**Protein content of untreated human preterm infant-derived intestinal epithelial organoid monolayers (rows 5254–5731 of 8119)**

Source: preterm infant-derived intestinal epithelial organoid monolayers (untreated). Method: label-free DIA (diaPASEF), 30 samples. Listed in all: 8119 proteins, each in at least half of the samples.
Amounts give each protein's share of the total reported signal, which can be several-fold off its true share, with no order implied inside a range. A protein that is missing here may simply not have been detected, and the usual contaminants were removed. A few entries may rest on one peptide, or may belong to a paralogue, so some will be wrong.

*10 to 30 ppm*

| symbol | protein name |
| --- | --- |
| ABHD13 | Protein ABHD13 |
| ABL1 | Tyrosine-protein kinase ABL1 |
| ACTG2 | Actin, gamma-enteric smooth muscle |
| ADNP | Activity-dependent neuroprotector homeobox protein |
| AFAP1 | Actin filament-associated protein 1 |
| AFG2A | ATPase family gene 2 protein homolog A |
| AGO3 | Protein argonaute-3 |
| AHR | Aryl hydrocarbon receptor |
| AKTIP | AKT-interacting protein |
| ALDH1L2 | Mitochondrial 10-formyltetrahydrofolate dehydrogenase |
| ALDH3B1 | Aldehyde dehydrogenase family 3 member B1 |
| AMDHD2 | N-acetylglucosamine-6-phosphate deacetylase |
| ANKRD17 | Ankyrin repeat domain-containing protein 17 |
| ANXA9 | Annexin A9 |
| ARL6IP4 | ADP-ribosylation factor-like protein 6-interacting protein 4 |
| ARSD | Arylsulfatase D |
| ASAH2 | Neutral ceramidase |
| ASMTL | Probable bifunctional dTTP/UTP pyrophosphatase/methyltransferase protein |
| ATG12 | Ubiquitin-like protein ATG12 |
| ATN1 | Atrophin-1 |
| ATP6V0D2 | V-type proton ATPase subunit d 2 |
| BAK1 | Bcl-2 homologous antagonist/killer |
| BCL2L14 | Apoptosis facilitator Bcl-2-like protein 14 |
| BIRC2 | Baculoviral IAP repeat-containing protein 2 |
| BLOC1S5 | Biogenesis of lysosome-related organelles complex 1 subunit 5 |
| BOP1 | Ribosome biogenesis protein BOP1 |
| BUD13 | BUD13 homolog |
| C15orf40 | UPF0235 protein C15orf40 |
| C6orf136 | Uncharacterized protein C6orf136 |
| C8orf33 | UPF0488 protein C8orf33 |
| CAMKK2 | Calcium/calmodulin-dependent protein kinase kinase 2 |
| CCDC85C | Coiled-coil domain-containing protein 85C |
| CCZ1B/CCZ1 | Vacuolar fusion protein CCZ1 homolog B |
| CDC34 | Ubiquitin-conjugating enzyme E2 R1 |
| CDK7 | Cyclin-dependent kinase 7 |
| CDKAL1 | Threonylcarbamoyladenosine tRNA methylthiotransferase |
| CEBPZ | CCAAT/enhancer-binding protein zeta |
| CENPB | Major centromere autoantigen B |
| CHCHD7 | Coiled-coil-helix-coiled-coil-helix domain-containing protein 7 |
| CHD1L | Chromodomain-helicase-DNA-binding protein 1-like |
| CHKB | Choline/ethanolamine kinase |
| CHUK | Inhibitor of nuclear factor kappa-B kinase subunit alpha |
| CLN8 | Protein CLN8 |
| CLP1 | Polyribonucleotide 5'-hydroxyl-kinase Clp1 |
| CLSTN1 | Calsyntenin-1 |
| CMC4 | Cx9C motif-containing protein 4 |
| CMTM4 | CKLF-like MARVEL transmembrane domain-containing protein 4 |
| CMTM6 | CKLF-like MARVEL transmembrane domain-containing protein 6 |
| COQ4 | Ubiquinone biosynthesis protein COQ4 homolog, mitochondrial |
| COQ8B | Atypical kinase COQ8B, mitochondrial |
| COX16 | Cytochrome c oxidase assembly protein COX16 homolog, mitochondrial |
| CPEB2 | Cytoplasmic polyadenylation element-binding protein 2 |
| CPTP | Ceramide-1-phosphate transfer protein |
| CRB3 | Protein crumbs homolog 3 |
| CTSL | Procathepsin L |
| DAAM1 | Disheveled-associated activator of morphogenesis 1 |
| DDA1 | DET1- and DDB1-associated protein 1 |
| DDX47 | Probable ATP-dependent RNA helicase DDX47 |
| DDX52 | Probable ATP-dependent RNA helicase DDX52 |
| DENND1A | DENN domain-containing protein 1A |
| DENND4B | DENN domain-containing protein 4B |
| DIP2A | Disco-interacting protein 2 homolog A |
| DLG5 | Disks large homolog 5 |
| DMAP1 | DNA methyltransferase 1-associated protein 1 |
| DMD | Dystrophin |
| DNAJC25 | DnaJ homolog subfamily C member 25 |
| DSN1 | Kinetochore-associated protein DSN1 homolog |
| DTNB | Dystrobrevin beta |
| DUS2 | tRNA-dihydrouridine(20) synthase [NAD(P)+]-like |
| EEF2K | Eukaryotic elongation factor 2 kinase |
| EIF2D | Eukaryotic translation initiation factor 2D |
| EMG1 | Ribosomal RNA small subunit methyltransferase NEP1 |
| ENPP7 | Ectonucleotide pyrophosphatase/phosphodiesterase family member 7 |
| ENY2 | Transcription and mRNA export factor ENY2 |
| EPHB4 | Ephrin type-B receptor 4 |
| ERC1 | ELKS/Rab6-interacting/CAST family member 1 |
| EXOSC10 | Exosome complex component 10 |
| FABP3 | Fatty acid-binding protein, heart |
| FADD | FAS-associated death domain protein |
| FAF1 | FAS-associated factor 1 |
| FAM3A | Protein FAM3A |
| FARP1 | FERM, ARHGEF and pleckstrin domain-containing protein 1 |
| FARS2 | Phenylalanine--tRNA ligase, mitochondrial |
| FBXO6 | F-box only protein 6 |
| FHOD1 | FH1/FH2 domain-containing protein 1 |
| FRMD3 | FERM domain-containing protein 3 |
| FTL | Ferritin light chain |
| G6PC3 | Glucose-6-phosphatase 3 |
| GFOD2 | Glucose-fructose oxidoreductase domain-containing protein 2 |
| GGA2 | ADP-ribosylation factor-binding protein GGA2 |
| GGACT | Gamma-glutamylaminecyclotransferase |
| GLOD5 | Glyoxalase domain-containing protein 5 |
| GLT8D1 | Glycosyltransferase 8 domain-containing protein 1 |
| GRAMD1B | Protein Aster-B |
| GTF3C1 | General transcription factor 3C polypeptide 1 |
| GTPBP3 | 5-taurinomethyluridine-[tRNA] synthase subunit GTPB3, mitochondrial |
| GUCD1 | Protein GUCD1 |
| H1-2 | Histone H1.2 |
| HAT1 | Histone acetyltransferase type B catalytic subunit |
| HEATR1 | HEAT repeat-containing protein 1 |
| HECA | Headcase protein homolog |
| HELZ2 | 3'-5' exoribonuclease HELZ2 |
| HPS5 | BLOC-2 complex member HPS5 |
| HS3ST1 | Heparan sulfate glucosamine 3-O-sulfotransferase 1 |
| HSPA13 | Heat shock 70 kDa protein 13 |
| HSPA14 | Heat shock 70 kDa protein 14 |
| HSPBP1 | Hsp70-binding protein 1 |
| HYCC1 | Hyccin |
| IFI30 | Gamma-interferon-inducible lysosomal thiol reductase |
| IFT27 | Intraflagellar transport protein 27 homolog |
| IGSF8 | Immunoglobulin superfamily member 8 |
| IMP4 | U3 small nucleolar ribonucleoprotein protein IMP4 |
| IMPA2 | Inositol monophosphatase 2 |
| INPPL1 | Phosphatidylinositol 3,4,5-trisphosphate 5-phosphatase 2 |
| INTS14 | Integrator complex subunit 14 |
| ISY1 | Pre-mRNA-splicing factor ISY1 homolog |
| IVNS1ABP | Influenza virus NS1A-binding protein |
| JUN | Transcription factor Jun |
| KCNAB2 | Voltage-gated potassium channel subunit beta-2 |
| KCNK5 | Potassium channel subfamily K member 5 |
| KDM5C | Lysine-specific demethylase 5C |
| KIF13A | Kinesin-like protein KIF13A |
| KIF3B | Kinesin-like protein KIF3B |
| KLC2 | Kinesin light chain 2 |
| LENG9 | Leukocyte receptor cluster member 9 |
| LMBR1 | Limb region 1 protein homolog |
| LRCH3 | DISP complex protein LRCH3 |
| MACO1 | Macoilin |
| MAGED1 | Melanoma-associated antigen D1 |
| MALRD1 | MAM and LDL-receptor class A domain-containing protein 1 |
| MAP4K3 | Mitogen-activated protein kinase kinase kinase kinase 3 |
| MAPKAPK3 | MAP kinase-activated protein kinase 3 |
| MARVELD2 | MARVEL domain-containing protein 2 |
| MBD1 | Methyl-CpG-binding domain protein 1 |
| MED12 | Mediator of RNA polymerase II transcription subunit 12 |
| MERTK | Tyrosine-protein kinase Mer |
| MGRN1 | E3 ubiquitin-protein ligase MGRN1 |
| MID1IP1 | Mid1-interacting protein 1 |
| MIEF1 | Mitochondrial dynamics protein MIEF1 |
| MPPE1 | Metallophosphoesterase 1 |
| MT-ND6 | NADH-ubiquinone oxidoreductase chain 6 |
| MTFMT | Methionyl-tRNA formyltransferase, mitochondrial |
| MTHFSD | Methenyltetrahydrofolate synthase domain-containing protein |
| MTRF1 | Peptide chain release factor 1, mitochondrial |
| NAA35 | N-alpha-acetyltransferase 35, NatC auxiliary subunit |
| NACC1 | Nucleus accumbens-associated protein 1 |
| NAPEPLD | N-acyl-phosphatidylethanolamine-hydrolyzing phospholipase D |
| NDEL1 | Nuclear distribution protein nudE-like 1 |
| NECTIN1 | Nectin-1 |
| NFATC2IP | NFATC2-interacting protein |
| NFYB | Nuclear transcription factor Y subunit beta |
| NIFK | MKI67 FHA domain-interacting nucleolar phosphoprotein |
| NMRAL1 | NmrA-like family domain-containing protein 1 |
| NOC3L | Nucleolar complex protein 3 homolog |
| NOSIP | Nitric oxide synthase-interacting protein |
| NUDT14 | Uridine diphosphate glucose pyrophosphatase NUDT14 |
| OTOP3 | Proton channel OTOP3 |
| OTUD7B | OTU domain-containing protein 7B |
| PAXBP1 | PAX3- and PAX7-binding protein 1 |
| PDE6D | Retinal rod rhodopsin-sensitive cGMP 3',5'-cyclic phosphodiesterase subunit delta |
| PDX1 | Pancreas/duodenum homeobox protein 1 |
| PEDS1 | Plasmanylethanolamine desaturase 1 |
| PGAP2 | Acyltransferase PGAP2 |
| PHACTR4 | Phosphatase and actin regulator 4 |
| PHF1 | PHD finger protein 1 |
| PI4KB | Phosphatidylinositol 4-kinase beta |
| PIGH | Phosphatidylinositol N-acetylglucosaminyltransferase subunit H |
| PIP4K2B | Phosphatidylinositol 5-phosphate 4-kinase type-2 beta |
| PLEK2 | Pleckstrin-2 |
| POLR2I | DNA-directed RNA polymerase II subunit RPB9 |
| PPAN | Suppressor of SWI4 1 homolog |
| PPP1R11 | E3 ubiquitin-protein ligase PPP1R11 |
| PPP3CC | Serine/threonine-protein phosphatase 2B catalytic subunit gamma isoform |
| PRELID3B | PRELI domain containing protein 3B |
| PREPL | Prolyl endopeptidase-like |
| PRKACB | cAMP-dependent protein kinase catalytic subunit beta |
| PRKAG2 | 5'-AMP-activated protein kinase subunit gamma-2 |
| PSIP1 | PC4 and SFRS1-interacting protein |
| PTGIS | Prostacyclin synthase |
| RABIF | Guanine nucleotide exchange factor MSS4 |
| RAC3 | Ras-related C3 botulinum toxin substrate 3 |
| RASA4 | Ras GTPase-activating protein 4 |
| RASSF6 | Ras association domain-containing protein 6 |
| RAVER2 | Ribonucleoprotein PTB-binding 2 |
| RBM6 | RNA-binding protein 6 |
| RBMXL1 | RNA binding motif protein, X-linked-like-1 |
| RCOR3 | REST corepressor 3 |
| RELB | Transcription factor RelB |
| REPS1 | RalBP1-associated Eps domain-containing protein 1 |
| RFX1 | MHC class II regulatory factor RFX1 |
| RHOD | Rho-related GTP-binding protein RhoD |
| RICTOR | Rapamycin-insensitive companion of mTOR |
| RIGI | Antiviral innate immune response receptor RIG-I |
| RIOX1 | Ribosomal oxygenase 1 |
| RNF123 | E3 ubiquitin-protein ligase RNF123 |
| RPAP3 | RNA polymerase II-associated protein 3 |
| RPL22L1 | Ribosomal protein eL22-like |
| RPL26L1 | Ribosomal protein uL24-like |
| RPP40 | Ribonuclease P protein subunit p40 |
| RPTOR | Regulatory-associated protein of mTOR |
| RSF1 | Remodeling and spacing factor 1 |
| RWDD4 | RWD domain-containing protein 4 |
| RXRB | Retinoic acid receptor RXR-beta |
| S100P | Protein S100-P |
| SAP30BP | SAP30-binding protein |
| SAV1 | Protein salvador homolog 1 |
| SCLY | Selenocysteine lyase |
| SELENOP | Selenoprotein P |
| SGPP1 | Sphingosine-1-phosphate phosphatase 1 |
| SIAH2 | E3 ubiquitin-protein ligase SIAH2 |
| SIL1 | Nucleotide exchange factor SIL1 |
| SIPA1L1 | Signal-induced proliferation-associated 1-like protein 1 |
| SIRT6 | NAD-dependent protein deacylase sirtuin-6 |
| SLC25A17 | Peroxisomal membrane protein PMP34 |
| SLC2A13 | Proton myo-inositol cotransporter |
| SLC30A10 | Calcium/manganese antiporter SLC30A10 |
| SLC30A6 | Zinc transporter 6 |
| SLC35E2B | Solute carrier family 35 member E2B |
| SLC38A10 | Solute carrier family 38 member 10 |
| SLC46A1 | Proton-coupled folate transporter |
| SLC4A1AP | Kanadaptin |
| SMARCC1 | SWI/SNF complex subunit SMARCC1 |
| SMG8 | Nonsense-mediated mRNA decay factor SMG8 |
| SMPD1 | Sphingomyelin phosphodiesterase |
| SMYD5 | Protein-lysine N-trimethyltransferase SMYD5 |
| SNX25 | Sorting nexin-25 |
| SNX8 | Sorting nexin-8 |
| SPTA1 | Spectrin alpha chain, erythrocytic 1 |
| SRD5A3 | Polyprenal reductase |
| SSU72 | RNA polymerase II subunit A C-terminal domain phosphatase SSU72 |
| ST7 | Suppressor of tumorigenicity 7 protein |
| STIM2 | Stromal interaction molecule 2 |
| SULT1A2 | Sulfotransferase 1A2 |
| SYNJ1 | Synaptojanin-1 |
| TACC1 | Transforming acidic coiled-coil-containing protein 1 |
| TBC1D2 | TBC1 domain family member 2A |
| TECPR1 | Tectonin beta-propeller repeat-containing protein 1 |
| TEPSIN | AP-4 complex accessory subunit Tepsin |
| TMEM160 | Transmembrane protein 160 |
| TMEM163 | Transmembrane protein 163 |
| TMEM176B | Transmembrane protein 176B |
| TMEM186 | Transmembrane protein 186 |
| TMEM209 | Transmembrane protein 209 |
| TMEM223 | Transmembrane protein 223 |
| TMEM92 | Transmembrane protein 92 |
| TNK1 | Non-receptor tyrosine-protein kinase TNK1 |
| TRAF2 | TNF receptor-associated factor 2 |
| TRIM47 | E3 ubiquitin-protein ligase TRIM47 |
| TRMT1 | tRNA (guanine(26)-N(2))-dimethyltransferase |
| TRMT1L | tRNA (guanine(27)-N(2))-dimethyltransferase |
| TRMU | Mitochondrial tRNA-specific 2-thiouridylase 1 |
| TSC2 | Tuberin |
| TSSC4 | U5 small nuclear ribonucleoprotein TSSC4 |
| UAP1L1 | UDP-N-acetylhexosamine pyrophosphorylase-like protein 1 |
| UCK2 | Uridine-cytidine kinase 2 |
| UCKL1 | Uridine-cytidine kinase-like 1 |
| UGGT2 | UDP-glucose:glycoprotein glucosyltransferase 2 |
| URGCP | Up-regulator of cell proliferation |
| USP4 | Ubiquitin carboxyl-terminal hydrolase 4 |
| VEZT | Vezatin |
| VIM | Vimentin |
| VPS41 | Vacuolar protein sorting-associated protein 41 homolog |
| WDR12 | Ribosome biogenesis protein WDR12 |
| WDR26 | WD repeat-containing protein 26 |
| WIPI2 | WD repeat domain phosphoinositide-interacting protein 2 |
| XAB2 | Pre-mRNA-splicing factor SYF1 |
| YEATS4 | YEATS domain-containing protein 4 |
| ZC3H4 | Zinc finger CCCH domain-containing protein 4 |
| ZFTRAF1 | Zinc finger TRAF-type-containing protein 1 |
| ZMAT2 | Zinc finger matrin-type protein 2 |
| ZNF24 | Zinc finger protein 24 |

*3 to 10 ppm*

| symbol | description |
| --- | --- |
| AARSD1 | Alanyl-tRNA editing protein Aarsd1 |
| ACHE | Acetylcholinesterase |
| ADH1C | Alcohol dehydrogenase 1C |
| ADIRF | Adipogenesis regulatory factor |
| AKT1S1 | Proline-rich AKT1 substrate 1 |
| AMN | Protein amnionless |
| ANKH | Mineralization regulator ANKH |
| AP1S2 | AP-1 complex subunit sigma-2 |
| AP5B1 | AP-5 complex subunit beta-1 |
| AP5Z1 | AP-5 complex subunit zeta-1 |
| ARHGEF38 | Rho guanine nucleotide exchange factor 38 |
| ARRB2 | Beta-arrestin-2 |
| ATP10B | Phospholipid-transporting ATPase VB |
| ATXN1L | Ataxin-1-like |
| B3GLCT | Beta-1,3-glucosyltransferase |
| B3GNT2 | N-acetyllactosaminide beta-1,3-N-acetylglucosaminyltransferase 2 |
| BAG3 | BAG family molecular chaperone regulator 3 |
| BRD2 | Bromodomain-containing protein 2 |
| C2CD2 | C2 domain-containing protein 2 |
| CCL15 | C-C motif chemokine 15 |
| CCNL1 | Cyclin-L1 |
| CD81 | CD81 antigen |
| CDK5RAP1 | Mitochondrial tRNA methylthiotransferase CDK5RAP1 |
| CDR2L | Cerebellar degeneration-related protein 2-like |
| CDX1 | Homeobox protein CDX-1 |
| CGGBP1 | CGG triplet repeat-binding protein 1 |
| CHD8 | Chromodomain-helicase-DNA-binding protein 8 |
| CHPF2 | Chondroitin sulfate glucuronyltransferase |
| CIAO3 | Cytosolic iron-sulfur assembly component 3 |
| CIC | Protein capicua homolog |
| CMIP | C-Maf-inducing protein |
| COMMD10 | COMM domain-containing protein 10 |
| CPNE2 | Copine-2 |
| CRBN | Protein cereblon |
| CREG1 | Protein CREG1 |
| CSNK1E | Casein kinase I isoform epsilon |
| CSNK1G2 | Casein kinase I isoform gamma-2 |
| DCAF6 | DDB1- and CUL4-associated factor 6 |
| DCAKD | Dephospho-CoA kinase domain-containing protein |
| DCK | Deoxycytidine kinase |
| DDX49 | Probable ATP-dependent RNA helicase DDX49 |
| DERPC | Decreased expression in renal and prostate cancer protein |
| DGKE | Diacylglycerol kinase epsilon |
| DGKQ | Diacylglycerol kinase theta |
| DIPK1A | Divergent protein kinase domain 1A |
| DNAAF10 | Dynein axonemal assembly factor 10 |
| DNAJB2 | DnaJ homolog subfamily B member 2 |
| DYNC2LI1 | Cytoplasmic dynein 2 light intermediate chain 1 |
| EDEM1 | ER degradation-enhancing alpha-mannosidase-like protein 1 |
| EP400 | E1A-binding protein p400 |
| ESRRA | Steroid hormone receptor ERR1 |
| F8A1 | 40-kDa huntingtin-associated protein |
| FAM107B | Protein FAM107B |
| FAM117B | Protein FAM117B |
| FAR1 | Fatty acyl-CoA reductase 1 |
| FIG4 | Polyphosphoinositide phosphatase |
| FSTL3 | Follistatin-related protein 3 |
| GATAD2B | Transcriptional repressor p66-beta |
| GCAT | 2-amino-3-ketobutyrate coenzyme A ligase, mitochondrial |
| GEMIN2 | Gem-associated protein 2 |
| GEMIN4 | Gem-associated protein 4 |
| GNL2 | Nucleolar GTP-binding protein 2 |
| GPATCH8 | G patch domain-containing protein 8 |
| GTF2E1 | General transcription factor IIE subunit 1 |
| GTF2H2 | General transcription factor IIH subunit 2 |
| GTF3C3 | General transcription factor 3C polypeptide 3 |
| HECTD4 | Probable E3 ubiquitin-protein ligase HECTD4 |
| HERPUD1 | Homocysteine-responsive endoplasmic reticulum-resident ubiquitin-like domain member 1 protein |
| ICA1 | Islet cell autoantigen 1 |
| IFT25 | Intraflagellar transport protein 25 homolog |
| IL10RB | Interleukin-10 receptor subunit beta |
| IL1RAP | Interleukin-1 receptor accessory protein |
| INTS13 | Integrator complex subunit 13 |
| IRAK1 | Interleukin-1 receptor-associated kinase 1 |
| ISG20L2 | Interferon-stimulated 20 kDa exonuclease-like 2 |
| JAG1 | Protein jagged-1 |
| JMJD6 | Bifunctional arginine demethylase and lysyl-hydroxylase JMJD6 |
| KCNK1 | Potassium channel subfamily K member 1 |
| KCTD10 | BTB/POZ domain-containing adapter for CUL3-mediated RhoA degradation protein 3 |
| KEAP1 | Kelch-like ECH-associated protein 1 |
| KIF21A | Kinesin-like protein KIF21A |
| LAMTOR4 | Ragulator complex protein LAMTOR4 |
| LIPH | Lipase member H |
| LPAR2 | Lysophosphatidic acid receptor 2 |
| LRWD1 | Leucine-rich repeat and WD repeat-containing protein 1 |
| MANSC1 | MANSC domain-containing protein 1 |
| MAP1LC3B2/MAP1LC3B | Microtubule-associated protein 1 light chain 3 beta 2 |
| MAP3K11 | Mitogen-activated protein kinase kinase kinase 11 |
| MAP3K4 | Mitogen-activated protein kinase kinase kinase 4 |
| MDN1 | Midasin |
| MDP1 | Magnesium-dependent phosphatase 1 |
| MED15 | Mediator of RNA polymerase II transcription subunit 15 |
| METTL26 | Methyltransferase-like 26 |
| MKLN1 | Muskelin |
| MLF2 | Myeloid leukemia factor 2 |
| MMTAG2 | Multiple myeloma tumor-associated protein 2 |
| MOCS2 | Molybdopterin synthase catalytic subunit |
| MORF4L1 | Mortality factor 4-like protein 1 |
| MORF4L2 | Mortality factor 4-like protein 2 |
| MPG | DNA-3-methyladenine glycosylase |
| MPHOSPH10 | U3 small nucleolar ribonucleoprotein protein MPP10 |
| MRPL42 | Large ribosomal subunit protein mL42 |
| MRTFB | Myocardin-related transcription factor B |
| MSH6 | DNA mismatch repair protein Msh6 |
| MTA1 | Metastasis-associated protein MTA1 |
| N4BP3 | NEDD4-binding protein 3 |
| NAA20 | N-alpha-acetyltransferase 20 |
| NDUFAF5 | Arginine-hydroxylase NDUFAF5, mitochondrial |
| NIP7 | 60S ribosome subunit biogenesis protein NIP7 homolog |
| NOC4L | Nucleolar complex protein 4 homolog |
| NOL10 | Nucleolar protein 10 |
| NPM3 | Nucleoplasmin-3 |
| NUB1 | NEDD8 ultimate buster 1 |
| NUDCD3 | NudC domain-containing protein 3 |
| NUDT15 | Nucleotide triphosphate diphosphatase NUDT15 |
| NUDT4B/NUDT4 | Diphosphoinositol polyphosphate phosphohydrolase NUDT4B |
| NXN | Nucleoredoxin |
| ORC2 | Origin recognition complex subunit 2 |
| OTUD6B | Deubiquitinase OTUD6B |
| P3H1 | Prolyl 3-hydroxylase 1 |
| P3H3 | Prolyl 3-hydroxylase 3 |
| PAK1IP1 | p21-activated protein kinase-interacting protein 1 |
| PDCL3 | Phosducin-like protein 3 |
| PHF10 | PHD finger protein 10 |
| PHF2 | Lysine-specific demethylase PHF2 |
| PIH1D1 | PIH1 domain-containing protein 1 |
| PIK3CA | Phosphatidylinositol 4,5-bisphosphate 3-kinase catalytic subunit alpha isoform |
| PLEKHH3 | Pleckstrin homology domain-containing family H member 3 |
| PLPP3 | Phospholipid phosphatase 3 |
| POP4 | Ribonuclease P protein subunit p29 |
| PPIL2 | RING-type E3 ubiquitin-protein ligase PPIL2 |
| PPP1R37 | Protein phosphatase 1 regulatory subunit 37 |
| PPT2 | Lysosomal thioesterase PPT2 |
| PRAP1 | Proline-rich acidic protein 1 |
| PSD3 | PH and SEC7 domain-containing protein 3 |
| PSMG2 | Proteasome assembly chaperone 2 |
| PTRH1 | Peptidyl-tRNA hydrolase |
| PUM2 | Pumilio homolog 2 |
| PUSL1 | tRNA pseudouridine synthase-like 1 |
| RABEP1 | Rab GTPase-binding effector protein 1 |
| RABEPK | Rab9 effector protein with kelch motifs |
| RALBP1 | RalA-binding protein 1 |
| RAP1GAP2 | Rap1 GTPase-activating protein 2 |
| RBP1 | Retinol-binding protein 1 |
| RBPJ | Recombining binding protein suppressor of hairless |
| RDX | Radixin |
| RNF185 | E3 ubiquitin-protein ligase RNF185 |
| RNLS | Renalase |
| ROGDI | Protein rogdi homolog |
| RPS6KB2 | Ribosomal protein S6 kinase beta-2 |
| RRP15 | RRP15-like protein |
| SEC16B | Protein transport protein Sec16B |
| SEZ6L2 | Seizure 6-like protein 2 |
| SH2D4A | SH2 domain-containing protein 4A |
| SLC25A44 | Solute carrier family 25 member 44 |
| SLC28A1 | Sodium/nucleoside cotransporter 1 |
| SLC41A3 | Solute carrier family 41 member 3 |
| SLC66A2 | Solute carrier family 66 member 2 |
| SMAD2 | Mothers against decapentaplegic homolog 2 |
| SMC4 | Structural maintenance of chromosomes protein 4 |
| SMG9 | Nonsense-mediated mRNA decay factor SMG9 |
| SNRK | SNF-related serine/threonine-protein kinase |
| SNX17 | Sorting nexin-17 |
| SOAT2 | Sterol O-acyltransferase 2 |
| SP1 | Transcription factor Sp1 |
| SPATA20 | Spermatogenesis-associated protein 20 |
| SPIN1 | Spindlin-1 |
| STYK1 | Tyrosine-protein kinase STYK1 |
| SULT2B1 | Sulfotransferase 2B1 |
| TAF5 | Transcription initiation factor TFIID subunit 5 |
| TAF6 | Transcription initiation factor TFIID subunit 6 |
| TARBP2 | RISC-loading complex subunit TARBP2 |
| TBC1D8 | TBC1 domain family member 8 |
| TCTN3 | Tectonic-3 |
| TERF2 | Telomeric repeat-binding factor 2 |
| TFB2M | Dimethyladenosine transferase 2, mitochondrial |
| TJAP1 | Tight junction-associated protein 1 |
| TLCD1 | TLC domain-containing protein 1 |
| TMEM131 | Transmembrane protein 131 |
| TNFRSF1A | Tumor necrosis factor receptor superfamily member 1A |
| TNFSF10 | Tumor necrosis factor ligand superfamily member 10 |
| TPPP | Tubulin polymerization-promoting protein |
| TRIM15 | E3 ubiquitin-protein ligase TRIM15 |
| TSR1 | Pre-rRNA-processing protein TSR1 homolog |
| TTC22 | Tetratricopeptide repeat protein 22 |
| TXLNG | Gamma-taxilin |
| TYW1 | S-adenosyl-L-methionine-dependent tRNA 4-demethylwyosine synthase TYW1 |
| UBE2G1 | Ubiquitin-conjugating enzyme E2 G1 |
| UCK1 | Uridine-cytidine kinase 1 |
| UPF3B | Regulator of nonsense transcripts 3B |
| UPRT | Uracil phosphoribosyltransferase homolog |
| USP32 | Ubiquitin carboxyl-terminal hydrolase 32 |
| USP34 | Ubiquitin carboxyl-terminal hydrolase 34 |
| UTP15 | U3 small nucleolar RNA-associated protein 15 homolog |
| VEGFA | Vascular endothelial growth factor A, long form |
| VPS13B | Intermembrane lipid transfer protein VPS13B |
| WDR3 | WD repeat-containing protein 3 |
| WDR36 | WD repeat-containing protein 36 |
| WSB2 | WD repeat and SOCS box-containing protein 2 |
| WWC1 | Protein KIBRA |
| XPR1 | Solute carrier family 53 member 1 |
| XYLB | Xylulose kinase |
| YPEL5 | Protein yippee-like 5 |
| ZBTB7B | Zinc finger and BTB domain-containing protein 7B |
| ZC3H12A | Endoribonuclease ZC3H12A |
| ZMYM2 | Zinc finger MYM-type protein 2 |
| ZNF384 | Zinc finger protein 384 |